Protein abundance in Staphylococcus aureus USA300 cells grown in rich broth (1 to 382 of 1529)

Wild-type cells of the community-associated, methicillin-resistant Staphylococcus aureus strain USA300 LAC were grown in tryptic soy broth for six hours after subculture. The cells were then lysed with lysostaphin and bead beating, and their total solubilized protein was digested and measured.

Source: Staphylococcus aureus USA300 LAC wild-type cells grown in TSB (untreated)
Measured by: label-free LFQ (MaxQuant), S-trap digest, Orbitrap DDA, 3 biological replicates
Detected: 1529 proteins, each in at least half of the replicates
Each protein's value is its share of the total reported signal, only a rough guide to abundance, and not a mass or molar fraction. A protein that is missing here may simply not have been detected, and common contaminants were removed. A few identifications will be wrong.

tuf (Elongation factor Tu): 3.6%; eno (Enolase): 1.7%; acnA (Aconitate hydratase): 1.4%; hup (DNA-binding protein HU): 1.3%; fusA (Elongation factor G): 1.3%; gap (Glyceraldehyde-3-phosphate dehydrogenase): 1.2%; guaB (Inosine-5'-monophosphate dehydrogenase): 1.2%; lpdA (Dihydrolipoyl dehydrogenase): 1.1%; rpsA (30S ribosomal protein S1): 1.1%; asp23 (Alkaline shock protein 23): 1.1%; cysK (Cysteine synthase): 0.96%; pdhB (Pyruvate dehydrogenase E1 component, beta subunit): 0.95%; tsf (Elongation factor Ts): 0.94%; SAUSA300_0995 (Dihydrolipoamide acetyltransferase component of pyruvate dehydrogenase complex): 0.91%; fhs (Formate--tetrahydrofolate ligase): 0.91%; fda (Fructose-bisphosphate aldolase class 1): 0.83%; pyk (Pyruvate kinase): 0.82%; fba (Fructose-1,6-bisphosphate aldolase): 0.81%; sucC (Succinate--CoA ligase [ADP-forming] subunit beta): 0.75%; rocA (1-pyrroline-5-carboxylate dehydrogenase): 0.72%.
rpoC (DNA-directed RNA polymerase subunit beta'): 0.69%; mqo (Probable malate:quinone oxidoreductase): 0.67%; pdhA (Pyruvate dehydrogenase E1 component subunit alpha): 0.66%; pgk (Phosphoglycerate kinase): 0.62%; ftsZ (Cell division protein FtsZ): 0.61%; ahpC (Alkyl hydroperoxide reductase C): 0.59%; atpD (ATP synthase subunit beta): 0.55%; dnaK (Chaperone protein DnaK): 0.55%; glnA (Glutamine synthetase): 0.55%; SAUSA300_1656 (Putative universal stress protein SAUSA300_1656): 0.54%; rpoB (DNA-directed RNA polymerase subunit beta): 0.54%; purL (Phosphoribosylformylglycinamidine synthase subunit PurL): 0.54%; ackA (Acetate kinase): 0.54%; rpsC (Small ribosomal subunit protein uS3): 0.53%; tig (Trigger factor): 0.53%; guaA (GMP synthase [glutamine-hydrolyzing]): 0.53%; rpsE (Small ribosomal subunit protein uS5): 0.51%; SAUSA300_0618 (ABC transporter, substrate-binding protein): 0.5%; katA (Catalase): 0.5%; atpA (ATP synthase subunit alpha): 0.49%.
icd (Isocitrate dehydrogenase): 0.49%; ftnA (Bacterial non-heme ferritin): 0.49%; pgi (Glucose-6-phosphate isomerase): 0.48%; sucD (Succinate--CoA ligase): 0.47%; tpiA (Triosephosphate isomerase): 0.46%; rocD (Ornithine aminotransferase): 0.46%; SAUSA300_0844 (Type II NADH:quinone oxidoreductase): 0.43%; pta (Phosphate acetyltransferase): 0.42%; rplE (Large ribosomal subunit protein uL5): 0.42%; pflB (Formate acetyltransferase): 0.41%; SAUSA300_1685 (UPF0478 protein SAUSA300_1685): 0.41%; gnd (6-phosphogluconate dehydrogenase, decarboxylating): 0.4%; glmS (Glutamine--fructose-6-phosphate aminotransferase [isomerizing]): 0.4%; carB (Carbamoyl phosphate synthase large chain): 0.39%; tkt (Transketolase): 0.39%; gudB (Glutamate dehydrogenase): 0.38%; floA (Flotillin-like protein FloA): 0.38%; SAUSA300_0693 (Putative lipoprotein): 0.37%; hchA (Protein/nucleic acid deglycase HchA): 0.37%; SAUSA300_1804 (Glucosamine-6-phosphate isomerase): 0.37%.
ptsI (Phosphoenolpyruvate-protein phosphotransferase): 0.36%; folD (Bifunctional protein FolD): 0.36%; sarA (Transcriptional regulator SarA): 0.34%; sodA (Superoxide dismutase [Mn/Fe] 1): 0.34%; clpL (ATP-dependent Clp protease ATP-binding subunit ClpL): 0.34%; codY (Global transcriptional regulator CodY): 0.33%; pckA (Phosphoenolpyruvate carboxykinase (ATP)): 0.32%; ldh1 (L-lactate dehydrogenase 1): 0.32%; groEL (Chaperonin GroEL): 0.32%; gpmA (2,3-bisphosphoglycerate-dependent phosphoglycerate mutase): 0.31%; rplF (Large ribosomal subunit protein uL6): 0.31%; SAUSA300_0916 (Putative phosphoesterase SAUSA300_0916): 0.31%; SAUSA300_0871 (Uncharacterized protein SAUSA300_0871): 0.31%; purH (Bifunctional purine biosynthesis protein PurH): 0.3%; hpf (Ribosome hibernation promotion factor): 0.3%; rplB (Large ribosomal subunit protein uL2): 0.3%; infB (Translation initiation factor IF-2): 0.3%; serS (Serine--tRNA ligase): 0.29%; glyQS (Glycine--tRNA ligase): 0.29%; asnS (Asparagine--tRNA ligase): 0.29%.
odhA (2-oxoglutarate dehydrogenase E1 component): 0.29%; gatB (Aspartyl/glutamyl-tRNA(Asn/Gln) amidotransferase subunit B): 0.28%; hutU (Urocanate hydratase): 0.28%; pdxS (Pyridoxal 5'-phosphate synthase subunit PdxS): 0.28%; gltA (Citrate synthase): 0.27%; ileS (Isoleucine--tRNA ligase): 0.27%; rplA (Large ribosomal subunit protein uL1): 0.26%; pepF (Oligoendopeptidase F): 0.26%; rplY (Large ribosomal subunit protein bL25): 0.26%; rplM (Large ribosomal subunit protein uL13): 0.26%; rpsB (Small ribosomal subunit protein uS2): 0.25%; purC (Phosphoribosylaminoimidazole-succinocarboxamide synthase): 0.25%; thrS (Threonine--tRNA ligase): 0.25%; upp (Uracil phosphoribosyltransferase): 0.25%; SAUSA300_2132 (UPF0457 protein SAUSA300_2132): 0.25%; clpC (ATP-dependent Clp protease ATP-binding subunit ClpC): 0.24%; pnp (Polyribonucleotide nucleotidyltransferase): 0.24%; rplK (Large ribosomal subunit protein uL11): 0.24%; SAUSA300_0385 (YflT domain-containing protein): 0.24%; trxA (Thioredoxin): 0.24%.
pyrC (Dihydroorotase): 0.24%; gatA (Glutamyl-tRNA(Gln) amidotransferase subunit A): 0.24%; rpoA (DNA-directed RNA polymerase subunit alpha): 0.24%; rpsD (Small ribosomal subunit protein uS4): 0.23%; gntR (Gluconate operon transcriptional repressor): 0.23%; purA (Adenylosuccinate synthetase): 0.23%; ppaC (Probable manganese-dependent inorganic pyrophosphatase): 0.23%; dnaN (Beta sliding clamp): 0.23%; ezrA (Septation ring formation regulator EzrA): 0.22%; clpP (ATP-dependent Clp protease proteolytic subunit): 0.22%; rpsF (Small ribosomal subunit protein bS6): 0.22%; purD (Phosphoribosylamine--glycine ligase): 0.22%; SAUSA300_2518 (Uncharacterized hydrolase SAUSA300_2518): 0.22%; glyA (Serine hydroxymethyltransferase): 0.22%; SAUSA300_0173 (DUF4242 domain-containing protein): 0.22%; metS (Methionine--tRNA ligase): 0.22%; SAUSA300_1697 (Putative dipeptidase SAUSA300_1697): 0.22%; ahpF (Alkyl hydroperoxide reductase subunit F): 0.22%; ldh2 (L-lactate dehydrogenase 2): 0.21%; spoVG (Putative septation protein SpoVG): 0.21%.
lysS (Lysine--tRNA ligase): 0.21%; rpsJ (Small ribosomal subunit protein uS10): 0.21%; sdhA (Succinate dehydrogenase, flavoprotein subunit): 0.2%; pyc (Pyruvate carboxylase): 0.2%; menB (1,4-dihydroxy-2-naphthoyl-CoA synthase): 0.2%; SAUSA300_2076 (Putative aldehyde dehydrogenase): 0.2%; SAUSA300_0372 (Putative lipoprotein): 0.2%; SAUSA300_0177 (Acyl-CoA dehydrogenase): 0.2%; purM (Phosphoribosylformylglycinamidine cyclo-ligase): 0.2%; prs (Ribose-phosphate pyrophosphokinase): 0.2%; ilvE (Branched-chain-amino-acid aminotransferase): 0.2%; ccpA (Catabolite control protein A): 0.2%; frr (Ribosome-recycling factor): 0.19%; SAUSA300_2258 (Putative formate dehydrogenase SAUSA300_2258): 0.19%; gltX (Glutamate--tRNA ligase): 0.19%; SAUSA300_1652 (Usp domain-containing protein): 0.19%; SAUSA300_0555 (3-hexulose-6-phosphate synthase): 0.19%; rplL (Large ribosomal subunit protein bL12): 0.18%; tpx (Thiol peroxidase): 0.18%; rpmD (Large ribosomal subunit protein uL30): 0.18%.
purQ (Phosphoribosylformylglycinamidine synthase subunit PurQ): 0.18%; gpmI (2,3-bisphosphoglycerate-independent phosphoglycerate mutase): 0.18%; SAUSA300_2359 (Amino acid ABC transporter, amino acid-binding protein): 0.18%; SAUSA300_1856 (DJ-1_PfpI domain-containing protein): 0.18%; SAUSA300_2144 (Alkaline shock response membrane anchor protein AmaP): 0.17%; ptsH (Histidine-containing protein): 0.17%; rplU (Large ribosomal subunit protein bL21): 0.17%; rnj2 (Ribonuclease J 2): 0.17%; hutI (Imidazolonepropionase): 0.17%; SAUSA300_1683 (Chorismate mutase/phospho-2-dehydro-3-deoxyheptonate aldolase): 0.17%; argS (Arginine--tRNA ligase): 0.17%; SAUSA300_1070 (Acetyltransferase, GNAT family): 0.16%; purB (Adenylosuccinate lyase): 0.16%; purS (Phosphoribosylformylglycinamidine synthase subunit PurS): 0.16%; SAUSA300_0129 (Acetoin(diacetyl) reductase): 0.16%; qoxA (Probable quinol oxidase subunit 2): 0.16%; valS (Valine--tRNA ligase): 0.16%; pfkA (ATP-dependent 6-phosphofructokinase): 0.16%; adh (Alcohol dehydrogenase): 0.16%; SAUSA300_0122 (Siderophore biosynthesis protein, IucA/IucC family): 0.16%.
glmM (Phosphoglucosamine mutase): 0.16%; trxB (Thioredoxin reductase): 0.16%; secA1 (Protein translocase subunit SecA 1): 0.15%; SAUSA300_1909 (Thioredoxin family protein): 0.15%; rplD (Large ribosomal subunit protein uL4): 0.15%; xpt (Xanthine phosphoribosyltransferase): 0.15%; SAUSA300_2254 (Putative 2-hydroxyacid dehydrogenase SAUSA300_2254): 0.15%; rpsM (Small ribosomal subunit protein uS13): 0.15%; gcvPB (Probable glycine dehydrogenase (decarboxylating) subunit 2): 0.15%; rplV (Large ribosomal subunit protein uL22): 0.15%; SAUSA300_1653 (UPF0173 metal-dependent hydrolase SAUSA300_1653): 0.15%; deoD (Purine nucleoside phosphorylase DeoD-type): 0.15%; SAUSA300_0716 (Ribonucleoside-diphosphate reductase): 0.15%; rpsP (Small ribosomal subunit protein bS16): 0.15%; nusA (Transcription termination/antitermination protein NusA): 0.14%; purK (N5-carboxyaminoimidazole ribonucleotide synthase): 0.14%; rplJ (Large ribosomal subunit protein uL10): 0.14%; deoC (Deoxyribose-phosphate aldolase): 0.14%; pdp (Pyrimidine-nucleoside phosphorylase): 0.14%; SAUSA300_2484 (Hydroxymethylglutaryl-CoA synthase): 0.14%.
pyrG (CTP synthase): 0.14%; adk (Adenylate kinase): 0.14%; SAUSA300_2418 (CMD domain-containing protein): 0.14%; sufC (FeS assembly ATPase SufC): 0.14%; tarI1 (Ribitol-5-phosphate cytidylyltransferase 1): 0.14%; SAUSA300_0912 (Enoyl-[acyl-carrier-protein] reductase): 0.14%; rplX (Large ribosomal subunit protein uL24): 0.13%; ftsH (ATP-dependent zinc metalloprotease FtsH): 0.13%; fabG (3-oxoacyl-[acyl-carrier-protein] reductase): 0.13%; crr (PTS system, glucose-specific IIA component): 0.13%; SAUSA300_2275 (Oxidoreductase, short chain dehydrogenase/reductase family): 0.13%; rplN (Large ribosomal subunit protein uL14): 0.13%; sdhB (Succinate dehydrogenase, iron-sulfur protein): 0.13%; ftsA (Cell division protein FtsA): 0.13%; rpmC (50S ribosomal protein L29): 0.13%; glpD (Aerobic glycerol-3-phosphate dehydrogenase): 0.13%; odhB (Dihydrolipoyllysine-residue succinyltransferase component of 2-oxoglutarate dehydrogenase complex): 0.13%; rpsL (Small ribosomal subunit protein uS12): 0.13%; gyrB (DNA gyrase subunit B): 0.13%; efp (Elongation factor P): 0.13%.
SAUSA300_2097 (NAD(P)-bd_dom domain-containing protein): 0.13%; rpsI (Small ribosomal subunit protein uS9): 0.12%; SAUSA300_0535 (Putative pyridoxal phosphate-dependent acyltransferase): 0.12%; rpsG (Small ribosomal subunit protein uS7): 0.12%; leuS (Leucine--tRNA ligase): 0.12%; SAUSA300_1698 (YtxH domain-containing protein): 0.12%; purF (Amidophosphoribosyltransferase): 0.11%; ndk (Nucleoside diphosphate kinase): 0.11%; gcvT (Aminomethyltransferase): 0.11%; rnj1 (Ribonuclease J 1): 0.11%; rplS (Large ribosomal subunit protein bL19): 0.11%; SAUSA300_0070 (Putative lysophospholipase): 0.11%; fumC (Fumarate hydratase class II): 0.11%; cidC (Pyruvate oxidase): 0.11%; aldA (Putative aldehyde dehydrogenase AldA): 0.11%; nusG (Transcription termination/antitermination protein NusG): 0.11%; gcvPA (Probable glycine dehydrogenase (decarboxylating) subunit 1): 0.11%; rplO (Large ribosomal subunit protein uL15): 0.1%; zwf (Glucose-6-phosphate 1-dehydrogenase): 0.1%; SAUSA300_1725 (Transaldolase): 0.1%.
gyrA (DNA gyrase subunit A): 0.1%; SAUSA300_1648 (Malate dehydrogenase (oxaloacetate-decarboxylating)): 0.1%; SAUSA300_2542 (Acyl-CoA synthetase): 0.1%; prsA (Foldase protein PrsA): 0.1%; rpsH (Small ribosomal subunit protein uS8): 0.1%; SAUSA300_1491 (Proline dipeptidase): 0.1%; proS (Proline--tRNA ligase): 0.099%; SAUSA300_1674 (Serine protease HtrA-like): 0.097%; SAUSA300_1119 (Uncharacterized protein SAUSA300_1119): 0.097%; clpX (ATP-dependent Clp protease ATP-binding subunit ClpX): 0.096%; SAUSA300_0437 (Lipoprotein): 0.096%; ychF (Ribosome-binding ATPase YchF): 0.096%; fabF (3-oxoacyl-[acyl-carrier-protein] synthase 2): 0.095%; dat (D-alanine aminotransferase): 0.095%; gcvH (Glycine cleavage system H protein): 0.095%; SAUSA300_0655 (Probable transcriptional regulatory protein SAUSA300_0655): 0.095%; SAUSA300_0717 (Ribonucleoside-diphosphate reductase): 0.095%; traP (Signal transduction protein TRAP): 0.095%; SAUSA300_0672 (Transcriptional regulator, MarR family): 0.094%; cdr (Coenzyme A disulfide reductase): 0.094%.
purE (N5-carboxyaminoimidazole ribonucleotide mutase): 0.093%; hemL2 (Glutamate-1-semialdehyde 2,1-aminomutase 2): 0.092%; putA (Proline dehydrogenase): 0.091%; dps (General stress protein 20U): 0.091%; SAUSA300_1792 (AAA_27 domain-containing protein): 0.09%; pyrH (Uridylate kinase): 0.089%; alaS (Alanine--tRNA ligase): 0.089%; hemL1 (Glutamate-1-semialdehyde 2,1-aminomutase 1): 0.089%; SAUSA300_1911 (ABC transporter, ATP-binding protein): 0.089%; mtlD (Mannitol-1-phosphate 5-dehydrogenase): 0.088%; SAUSA300_1902 (Uncharacterized protein SAUSA300_1902): 0.088%; SAUSA300_2284 (MOSC domain-containing protein): 0.088%; ebpS (Elastin-binding protein EbpS): 0.087%; sufD (FeS assembly protein SufD): 0.087%; deoB (Phosphopentomutase): 0.087%; SAUSA300_1688 (Phenylalanyl-tRNA synthetase (Beta subunit)): 0.087%; SAUSA300_2517 (Amidohydrolase family protein): 0.086%; chdC (Coproheme decarboxylase): 0.086%; qoxB (Probable quinol oxidase subunit 1): 0.085%; SAUSA300_2251 (6-phosphogluconate dehydrogenase, decarboxylating): 0.084%.
SAUSA300_1728 (Oxidoreductase, aldo/keto reductase family): 0.083%; rpmA (Large ribosomal subunit protein bL27): 0.083%; infC (Translation initiation factor IF-3): 0.083%; ddl (D-alanine--D-alanine ligase): 0.082%; SAUSA300_0816 (UPF0337 protein SAUSA300_0816): 0.082%; aspS (Aspartate--tRNA ligase): 0.081%; SAUSA300_0857 (Putative peptidyl-prolyl cis-trans isomerase): 0.081%; SAUSA300_1729 (NERD domain-containing protein): 0.081%; femB (Methicillin resistance protein FemB): 0.081%; SAUSA300_1285 (ABC transporter, ATP-binding protein): 0.08%; SAUSA300_1684 (Maebl): 0.08%; SAUSA300_0067 (Universal stress protein family): 0.08%; gpsB (Cell cycle protein GpsB): 0.079%; walR (Transcriptional regulatory protein WalR): 0.079%; rplW (Large ribosomal subunit protein uL23): 0.079%; rplQ (Large ribosomal subunit protein bL17): 0.078%; sarR (HTH-type transcriptional regulator SarR): 0.077%; rplC (Large ribosomal subunit protein uL3): 0.077%; clfA (Clumping factor A): 0.077%; SAUSA300_1916 (Aminotransferase): 0.077%.
SAUSA300_0822 (Iron-sulfur cluster assembly SufBD family protein SAUSA300_0822): 0.076%; rocF (Arginase): 0.076%; acsA (Acyl-CoA synthetase): 0.076%; der (GTPase Der): 0.076%; dltA (D-alanine--D-alanyl carrier protein ligase): 0.075%; greA (Transcription elongation factor GreA): 0.075%; recA (Protein RecA): 0.075%; SAUSA300_1304 (VOC domain-containing protein): 0.074%; metK (S-adenosylmethionine synthase): 0.074%; polA (DNA polymerase I): 0.073%; rsbW (Serine-protein kinase RsbW): 0.072%; pepS (Aminopeptidase PepS): 0.072%; agrA (Accessory gene regulator protein A): 0.072%; hslU (ATP-dependent protease ATPase subunit HslU): 0.072%; cysS (Cysteine--tRNA ligase): 0.071%; atl (Bifunctional autolysin): 0.071%; pheT (Phenylalanine--tRNA ligase beta subunit): 0.071%; cshA (DEAD-box ATP-dependent RNA helicase CshA): 0.071%; ald1 (Alanine dehydrogenase 1): 0.07%; cspA (Cold shock protein CspA): 0.07%.
carA (Carbamoyl-phosphate synthase small chain): 0.069%; SAUSA300_0688 (Oxidoreductase, aldo/keto reductase family): 0.069%; SAUSA300_2147 (Alcohol dehydrogenase, zinc-containing): 0.069%; SAUSA300_0355 (Probable acetyl-CoA acyltransferase): 0.068%; pyrB (Aspartate carbamoyltransferase catalytic subunit): 0.068%; typA (GTP-binding protein): 0.068%; trpS (Tryptophan--tRNA ligase): 0.068%; SAUSA300_2130 (Probable uridylyltransferase SAUSA300_2130): 0.067%; SAUSA300_1969 (Phi77 ORF011-like protein, phage transcriptional repressor): 0.067%; obg (GTPase Obg): 0.067%; rpoD (RNA polymerase sigma factor SigA): 0.067%; fruA (Fructose specific permease): 0.067%; ptsG (PTS system glucose-specific EIICBA component): 0.066%; murA (UDP-N-acetylglucosamine 1-carboxyvinyltransferase): 0.066%; SAUSA300_0859 (NADH-dependent flavin oxidoreductase): 0.066%; SAUSA300_2422 (Uncharacterized oxidoreductase SAUSA300_2422): 0.065%; tyrS (Tyrosine--tRNA ligase): 0.065%; SAUSA300_1318 (DegV family protein): 0.065%; panB (3-methyl-2-oxobutanoate hydroxymethyltransferase): 0.064%; ipdC (Indole-3-pyruvate decarboxylase): 0.064%.
hemB (Delta-aminolevulinic acid dehydratase): 0.064%; murP (PTS system MurNAc-GlcNAc-specific EIIBC component): 0.064%; pyrE (Orotate phosphoribosyltransferase): 0.063%; prfA (Peptide chain release factor 1): 0.063%; SAUSA300_0630 (ABC transporter, ATP-binding protein): 0.063%; SAUSA300_0252 (Glycosyl transferase, group 2 family protein): 0.063%; femA (Aminoacyltransferase FemA): 0.063%; SAUSA300_0798 (Lipoprotein): 0.063%; SAUSA300_0786 (Organic hydroperoxide resistance protein-like): 0.062%; SAUSA300_1788 (YtxH domain-containing protein): 0.062%; rpsO (Small ribosomal subunit protein uS15): 0.062%; SAUSA300_1006 (UPF0637 protein SAUSA300_1006): 0.061%; rplT (Large ribosomal subunit protein bL20): 0.061%; SAUSA300_0453 (Nucleoid-associated protein SAUSA300_0453): 0.061%; pyrR (Bifunctional protein PyrR): 0.06%; srrA (Staphylococcal respiratory response protein, SrrA): 0.06%; pbp2 (DD-transpeptidase): 0.06%; clpB (Chaperone protein ClpB): 0.059%; SAUSA300_0538 (Uncharacterized epimerase/dehydratase SAUSA300_0538): 0.059%; thiD (Phosphomethylpyrimidine kinase): 0.059%.
ampA (Cytosol aminopeptidase): 0.059%; dnaA (Chromosomal replication initiator protein DnaA): 0.058%; SAUSA300_0114 (Staphylococcal accessory regulator): 0.058%; ribH (6,7-dimethyl-8-ribityllumazine synthase): 0.058%; murD (UDP-N-acetylmuramoylalanine--D-glutamate ligase): 0.058%; def (Peptide deformylase): 0.058%; hprK (HPr kinase/phosphorylase): 0.057%; SAUSA300_1844 (Bacterioferritin comigratory protein): 0.057%; aldA2 (Aldehyde dehydrogenase): 0.057%; SAUSA300_1975 (Uncharacterized leukocidin-like protein 2): 0.057%; ddh (D-lactate dehydrogenase): 0.057%; pyrD (DHOdehase): 0.056%; rpoY (DNA-directed RNA polymerase subunit epsilon): 0.056%; SAUSA300_2021 (S1 RNA binding domain protein): 0.056%; rpsK (Small ribosomal subunit protein uS11): 0.056%; era (GTPase Era): 0.056%; accC (Biotin carboxylase): 0.055%; ald2 (Alanine dehydrogenase 2): 0.055%; rpmE2 (Large ribosomal subunit protein bL31B): 0.055%; fabD (Malonyl CoA-acyl carrier protein transacylase): 0.055%.
SAUSA300_1691 (Glutamyl-aminopeptidase): 0.055%; SAUSA300_0234 (Nitric oxide dioxygenase): 0.054%; SAUSA300_2462 (Putative NAD(P)H nitroreductase SAUSA300_2462): 0.053%; hpt (Hypoxanthine phosphoribosyltransferase): 0.053%; femX (Lipid II:glycine glycyltransferase): 0.053%; purN (Phosphoribosylglycinamide formyltransferase): 0.053%; SAUSA300_0790 (Putative arsenate reductase): 0.052%; SAUSA300_2453 (ABC transporter, ATP-binding protein): 0.052%; SAUSA300_0664 (Uncharacterized protein): 0.052%; SAUSA300_2125 (Iron-sulfur cluster carrier protein): 0.052%; rpsS (Small ribosomal subunit protein uS19): 0.052%; uvrB (UvrABC system protein B): 0.051%; luxS (S-ribosylhomocysteine lyase): 0.051%; pdxT (Pyridoxal 5'-phosphate synthase subunit PdxT): 0.051%; SAUSA300_1460 (Peptidase, M20/M25/M40 family): 0.051%; SAUSA300_0329 (Putative oxidoreductase): 0.051%; rplI (Large ribosomal subunit protein bL9): 0.049%; SAUSA300_2136 (Iron compound ABC transporter, iron compound-binding protein): 0.049%; atpG (ATP synthase gamma chain): 0.049%; phoH (Phosphate starvation-induced protein, PhoH family): 0.049%.
SAUSA300_0636 (Dihydroxyacetone kinase, DhaK subunit): 0.049%; isaB (Immunodominant staphylococcal antigen B): 0.049%.

Translation elongation factors Tu, G and Ts, glycolytic enzymes and the pyruvate dehydrogenase complex rank near the top, as expected for an actively growing bacterium. Ferritin and catalase are also among the more abundant proteins under these iron-replete conditions.